Title: Acetyl-coenzyme A carboxylase carboxyl transferase subunit alpha (accA), Rhizobium favelukesii [W6RF75]

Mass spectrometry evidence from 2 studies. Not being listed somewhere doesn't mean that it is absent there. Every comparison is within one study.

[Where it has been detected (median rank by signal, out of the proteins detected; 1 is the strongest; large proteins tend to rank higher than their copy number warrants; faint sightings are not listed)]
cultured cells | #400 of 3300 (1 study)

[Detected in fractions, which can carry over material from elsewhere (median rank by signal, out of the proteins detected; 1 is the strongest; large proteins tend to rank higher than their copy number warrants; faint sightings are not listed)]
cultured cells, membranes | #130 of 2800 (1 study)
cultured cells, cytosol | #450 of 1800 (1 study)